== Os05g0155601 – Importin subunit alpha-1b, Oryza sativa ==

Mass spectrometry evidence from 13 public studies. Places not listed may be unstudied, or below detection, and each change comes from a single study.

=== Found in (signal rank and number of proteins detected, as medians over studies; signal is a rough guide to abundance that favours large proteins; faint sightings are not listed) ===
seed — no. 260 of 6000 (1 study)
shoot — no. 350 of 4300 (1 study)
shoot (Oryza sativa with Rhizoctonia solani) — no. 360 of 4300 (1 study)
leaf — no. 520 of 6200 (7 studies, 300 to 2100)
seedling — no. 460 of 4200 (1 study)
cultured cells — no. 530 of 1900 (1 study)
anther — no. 590 of 1700 (1 study)
leaf (Oryza sativa with Magnaporthe oryzae) — no. 730 of 2300 (1 study)

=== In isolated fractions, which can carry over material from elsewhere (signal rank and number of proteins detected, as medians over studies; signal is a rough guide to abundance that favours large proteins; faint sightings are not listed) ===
mature grain, starch granules — no. 200 of 1200 (1 study)
shoot, extracellular vesicles (Oryza sativa with Rhizoctonia solani) — no. 360 of 3300 (1 study)
shoot, extracellular vesicles — no. 430 of 3900 (1 study)
leaf, plasma membrane — no. 360 of 2000 (1 study)
leaf sheath, plasma membrane — no. 360 of 1900 (1 study)
etiolated seedling, plasma membrane — no. 350 of 1500 (1 study)

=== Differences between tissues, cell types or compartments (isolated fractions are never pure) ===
seed vs leaf [Oryza sativa]: 2.7× higher (n=3)